Title: TCF12 (Transcription factor 12), Homo sapiens [Q99081] (entries 1 to 177 of 355)

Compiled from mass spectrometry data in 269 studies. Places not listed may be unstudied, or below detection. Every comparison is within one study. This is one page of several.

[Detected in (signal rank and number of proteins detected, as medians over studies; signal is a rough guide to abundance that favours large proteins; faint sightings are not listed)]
- HEK293 Flp-In cells	#530 of 8400 (1 study)
- soleus muscle	#1000 of 5800 (1 study)
- Flp-In 293 cells	#1500 of 7700 (1 study)
- MD55A3 cells	#1500 of 7700 (1 study)
- D283 Med cells	#1900 of 9600 (1 study)
- Jurkat cells	#1900 of 6500 (15 studies, middle half 1400 to 2400)
- SK-N-BE(2) cells	#2000 of 6600 (2 studies, 1400 to 2600)
- colon cancer cells	#2100 of 6100 (1 study)
- A375R cells	#2000 of 5600 (1 study)
- SK-N-BE(2) cells (Homo sapiens with Human alphaherpesvirus 3)	#2000 of 5600 (1 study)
- HD-MB03 cells	#1800 of 4300 (2 studies, 1400 to 2200)
- MDA-MB-468 cells	#2900 of 11000 (1 study)
- LGG275 astrocytoma cells	#2200 of 5300 (1 study)
- UM-UC-3 cells	#2200 of 5200 (1 study)
- peripheral blood leukocytes	#2000 of 4100 (1 study)
- neural stem cells	#2900 of 8400 (2 studies, 2400 to 3400)
- HEL cells	#2400 of 5500 (1 study)
- embryoid bodies	#2800 of 7200 (1 study)
- KM12 cells	#2700 of 6700 (1 study)
- T2 cells	#2300 of 4700 (1 study)
- pluripotent stem cell-derived neurons	#2200 of 4100 (1 study)
- RS4;11 cells	#2600 of 5800 (1 study)
- CD34+ hematopoietic stem/progenitor cells	#2900 of 7000 (1 study)
- medulloblastoma	#3000 of 7700 (2 studies, 2800 to 3300)
- aortic endothelial cells	#3200 of 8600 (1 study)
- MOLT-4 cells	#2600 of 5600 (2 studies, 2300 to 2900)
- IGROV1 cells	#2500 of 5200 (1 study)
- OVCAR-8 cells	#2800 of 6300 (2 studies, 1000 to 4600)
- K029A cells	#3000 of 6600 (1 study)
- brain endothelial cells	#3400 of 8500 (1 study)
- medulloblastoma tumor	#3300 of 8300 (1 study)
- 1321N1 cells	#3800 of 11000 (1 study)
- SET-2 cells	#2800 of 5900 (1 study)
- SK-N-BE(2)-C cells	#2500 of 4700 (1 study)
- hESC-derived organoids	#3200 of 7200 (1 study)
- OPM-2 cells	#3400 of 8100 (1 study)
- cardiac endothelial cells	#3500 of 8400 (1 study)
- kidney endothelial cells	#3500 of 8500 (1 study)
- HEL92.1.7 cells	#2900 of 5800 (1 study)
- fibroblasts (Homo sapiens with Murine respirovirus)	#3300 of 7300 (1 study)
- MEG-01 cells	#3300 of 7300 (2 studies, 2700 to 4000)
- A375 cells	#3200 of 6500 (6 studies, 1300 to 4600)
- SUM159PT cells	#3200 of 6800 (2 studies, 2600 to 3900)
- fibroblasts (Homo sapiens with Human betaherpesvirus 5)	#3300 of 6900 (1 study)
- CaOV3 cells	#2800 of 5000 (1 study)
- JHOC-5 cells	#2800 of 5100 (1 study)
- fibroblasts	#3400 of 7300 (3 studies, 3100 to 4000)
- lentoid bodies	#3700 of 8700 (1 study)
- THP-1 cells	#3000 of 5400 (2 studies, 2300 to 3600)
- lung endothelial cells	#3800 of 8500 (1 study)
- SK-OV-3 cells	#2700 of 4400 (2 studies, 2500 to 3000)
- embryonic stem cells	#3900 of 9000 (3 studies, 3200 to 4600)
- Merkel cell carcinoma xenograft tumor (Homo sapiens with Mus musculus)	#4300 of 11000 (1 study)
- SH-SY5Y cells	#3600 of 7500 (11 studies, middle half 3100 to 4100)
- UT-7 cells	#3200 of 5900 (1 study)
- bladder cancer cell lines	#2900 of 4900 (1 study)
- neural progenitor cells	#3400 of 6500 (2 studies, 3100 to 3700)
- liver endothelial cells	#3900 of 8400 (1 study)
- Kasumi-1 cells	#3000 of 5000 (2 studies, 2100 to 4000)
- LS180 cells	#4500 of 11000 (1 study)
- BE(2)-C cells	#3700 of 7400 (1 study)
- Mast97 cells	#4000 of 8700 (1 study)
- blood outgrowth endothelial cells	#4000 of 8300 (1 study)
- iPSC-derived cardiomyocytes	#4600 of 11000 (1 study)
- TIG-3 cells	#3600 of 6700 (1 study)
- 22Rv1 cells	#3100 of 5000 (2 studies, 3000 to 3200)
- U2OS cells	#3800 of 7700 (6 studies, 3100 to 5100)
- induced pluripotent stem cells	#3900 of 7800 (9 studies, middle half 3300 to 4400)
- NALM-6 cells	#4000 of 8100 (1 study)
- DKFZ-BT40 cells	#3300 of 5600 (1 study)
- peripheral blood leukemia cells	#3400 of 5800 (1 study)
- U937 cells	#3400 of 5800 (3 studies, 3300 to 4000)
- T-ALL cells	#3800 of 7500 (1 study)
- aortic smooth muscle cells	#3200 of 5300 (1 study)
- MAST109 cells	#4200 of 8700 (1 study)
- SK-MEL-147 cells	#4000 of 8000 (1 study)
- HUVEC	#4200 of 8900 (2 studies, 3100 to 5400)
- K562 cells	#3700 of 6600 (12 studies, middle half 2600 to 4600)
- LP-1 cells	#4200 of 8100 (1 study)
- A549 cells	#4100 of 7700 (8 studies, middle half 3200 to 4800)
- AML cells	#3800 of 6600 (1 study)
- A2780 cells	#4000 of 7300 (3 studies, 2900 to 4600)
- HCT116 cells	#4200 of 8100 (8 studies, middle half 3900 to 4700)
- LPS141 cells	#3800 of 6600 (1 study)
- BJ-5ta cells	#3800 of 6400 (1 study)
- ME-1 cells	#3600 of 5800 (1 study)
- mesenchymal stem cells	#4000 of 6900 (2 studies, 3800 to 4100)
- endothelial colony forming cells	#4400 of 8300 (1 study)
- H4 cells	#3400 of 5100 (1 study)
- SCaBER cells	#3600 of 5400 (1 study)
- foreskin fibroblasts	#4100 of 7200 (1 study)
- cerebral organoids	#4300 of 7500 (3 studies, 4200 to 4700)
- NIH:OVCAR-3 cells	#3400 of 4900 (1 study)
- ovarian clear cell carcinoma cells	#3800 of 6100 (1 study)
- SNU-C5 cells (Homo sapiens with Escherichia coli)	#4700 of 9100 (1 study)
- iPSC-derived astrocytes (Homo sapiens with JC polyomavirus)	#4300 of 7600 (1 study)
- Flp-In T-REx 293 cells	#4600 of 8300 (1 study)
- SNU-C5 cells	#4500 of 8000 (1 study)
- EA.hy926 cells	#4500 of 7900 (2 studies, 4400 to 4500)
- mobilized peripheral blood CD34+ cells	#4600 of 8300 (1 study)
- MDA-MB-231 cells	#4200 of 6700 (2 studies, 3800 to 4500)
- HFFF-TERT fibroblasts (Homo sapiens with Human betaherpesvirus 5)	#4100 of 6200 (1 study)
- cancer cell lines	#4400 of 7300 (1 study)
- A549 cells (Homo sapiens with Simian adenovirus Y25 with Severe acute respiratory syndrome coronavirus 2)	#4200 of 6400 (1 study)
- KCNR cells	#4900 of 8700 (1 study)
- KBM-7 cells	#4600 of 7500 (1 study)
- Huh7 cells	#5200 of 9800 (3 studies, 4700 to 5700)
- A549-ACE2 cells	#4200 of 6300 (1 study)
- KG-1a cells	#4100 of 6000 (1 study)
- PANC-1 cells	#4800 of 8200 (2 studies, 4700 to 4900)
- HaCaT cells	#5000 of 9000 (2 studies, 4300 to 5700)
- LM2 cells	#4500 of 7100 (1 study)
- Ishikawa cells	#4400 of 6800 (1 study)
- HT-29 cells	#5100 of 9100 (3 studies, 4200 to 5500)
- HAP1 cells	#4600 of 7200 (7 studies, 750 to 6200)
- SW480 cells	#4800 of 7900 (1 study)
- IMR-90 cells	#5000 of 8500 (1 study)
- 1BR3-hTERT cells	#4700 of 7400 (1 study)
- brain	#4400 of 6300 (1 study)
- EBC-1 cells	#4600 of 7100 (1 study)
- HT-1080 cells	#5100 of 8500 (2 studies, 4500 to 5700)
- HEK293T cells	#5000 of 8100 (6 studies, 2300 to 6800)
- iPSC-derived midbrain progenitor cells	#4500 of 6700 (1 study)
- MV4-11 cells	#5100 of 8400 (2 studies, 4200 to 6100)
- MelJuSo cells	#4600 of 6700 (1 study)
- iPSC-derived neuronal cells	#4900 of 7600 (1 study)
- iPSC-derived cardiac cells	#4700 of 6800 (1 study)
- SW1990 cells	#4700 of 7000 (1 study)
- RC-K8 cells	#5000 of 7800 (1 study)
- RKO cells	#4800 of 7100 (2 studies)
- SW620 cells	#4700 of 6800 (3 studies, 3500 to 4800)
- GSC456 glioblastoma stem cells	#4800 of 7000 (1 study)
- HEK293 cells	#5300 of 8400 (6 studies, 2400 to 5800)
- PC-3 cells	#5300 of 8300 (2 studies, 4300 to 6300)
- HFFF-TERT fibroblasts (Homo sapiens with human cytomegalovirus)	#5000 of 7300 (1 study)
- MEL202 R625G-DEG cells	#5200 of 7900 (1 study)
- leukemic stem/progenitor cells	#5200 of 7800 (1 study)
- induced neurons	#5200 of 7600 (3 studies, 2700 to 5300)
- NCI-H660 cells	#5800 of 9500 (1 study)
- NCI-H2030 cells	#5400 of 7900 (1 study)
- iPSC-derived neural cells	#5500 of 8300 (1 study)
- COR-L24 cells	#5700 of 8500 (1 study)
- prostate cancer cells	#6200 of 9600 (1 study)
- DLD-1 cells	#6300 of 9300 (2 studies, 6100 to 6500)
- T-REx-293 cells	#6200 of 8900 (1 study)
- SK-MEL-28 cells	#7200 of 11000 (1 study)

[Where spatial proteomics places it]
- nucleus	U2OS cells, NCI-H1568 cells, NCI-H1975 cells, NCI-H2009 cells, NCI-H727 cells, Flp-In 293 cells, SGBS preadipocytes

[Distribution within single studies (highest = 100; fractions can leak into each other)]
- autonomic ganglia cancer cell lines 100, haematopoietic and lymphoid cancer cell lines 83, bone cancer cell lines 70, soft tissue cancer cell lines 49, down to biliary tract cancer cell lines 18
- HCC1187 cells 100, HCC1954 cells 42, HCC1937 cells 41, HCC70 cells 39, down to MCF7 cells 28
- CAL-51 cells 100, HCC38 cells 77, HCC1143 cells 66, MDA-MB-157 cells 57, down to SUM149PT cells 36
- HCC1599 cells 100, SUM185PE cells 82, BT-549 cells 78, MDA-MB-453 cells 77, down to MDA-MB-468 cells 34
- induced pluripotent stem cells 100, HT-29 cells 53, RKO cells 39
- RS4;11 cells 100, SET-2 cells 89, HEL92.1.7 cells 79, U-937 cells 63, down to SIG-M5 cells 7
- Jurkat cells 100, PF-382 cells 91, HPB-ALL cells 80, COG-LL-332h cells 60, down to CCRF-SB cells 15
- A3 cells 100, Jurkat cells 96, HPB-ALL cells 93, KARPAS-45 cells 92, down to CCRF-SB cells 37
- Jurkat cells 100, SK-N-AS cells 54, CAL-33 cells 19, HEK293T cells 18
- U2OS cells 100, RPE1 cells 69, HCT116 cells 62, HEK293T cells 37
- Jurkat cells 100, SK-MEL-147 cells 44, LPS141 cells 38, K562 cells 30, down to MCF7 cells 8
- MOLM-16 cells 100, K562 cells 38, NOMO-1 cells 8

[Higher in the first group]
- chronic heat stress 39 °C for 1 day vs 37 °C, wild type — human HEK293T cells — 2× (n=3)
- chronic heat stress 39 °C for 1 day vs 37 °C, Hsp90α knockout — human HEK293T cells — 1.9× (n=3)
- chronic heat stress 39 °C for 4 days vs 37 °C, Hsp90α knockout — human HEK293T cells — 1.5× (n=3)
- MG132 (from 2 h after infection) vs no MG132, in vaccinia virus infection at 12 h — human HFFF-TERT fibroblasts — 1.9× (n=3)
- 8 uM Bortezomib (4 h) vs untreated, senescent cells — human IMR90 lung fibroblasts — 1.7× (n=4)
- day 1 vs day 0 of neuronal differentiation — H9 human embryonic stem cells differentiating into induced neurons by NGN2 induction — 1.6× (n=2)
- day 2 vs day 0 of neuronal differentiation — H9 human embryonic stem cells differentiating into induced neurons by NGN2 induction — 1.6× (n=2)
- day 4 vs day 0 of neuronal differentiation — H9 human embryonic stem cells differentiating into induced neurons by NGN2 induction — 1.4× (n=2)
- day 6 vs day 0 of neuronal differentiation — H9 human embryonic stem cells differentiating into induced neurons by NGN2 induction — 1.5× (n=2)
- day 8 vs day 0 of neuronal differentiation — H9 human embryonic stem cells differentiating into induced neurons by NGN2 induction — 1.4× (n=2)
- iPSC 201B7 vs parental dermal fibroblasts — human induced pluripotent stem cells 201B7 vs human dermal fibroblasts HDF1388 in culture — 1.6× (n=3)
- day 60 vs day 5 of maturation, cTnC D65A mutant — human iPSC-derived cardiomyocytes — 8.7× (n=3)
- day 3 of neuronal differentiation vs undifferentiated iPSCs — human KOLF2.1J iPSCs differentiated into neurons in culture — 2.7× (n=5)
- day 1 vs day 0 of doxycycline-induced NGN3 differentiation — human NGN3-inducible iPSC-derived neurons (NGN3m line) differentiated in culture — 2.3× (n=3)
- day 3 vs day 0 of doxycycline-induced NGN3 differentiation — human NGN3-inducible iPSC-derived neurons (NGN3m line) differentiated in culture — 2.2× (n=3)
- chronic BRAF-inhibitor resistant vs parental, both DMSO-treated — human K029A melanoma cells — 1.9× (n=3)
- pitavastatin plus GGPP vs pitavastatin alone, in BRAF-inhibitor resistant cells — human K029A melanoma cells — 1.3× (n=3)
- large cell neuroendocrine carcinoma vs adenocarcinoma — early-stage non-small cell lung cancer tumours — 1.3× (n=10)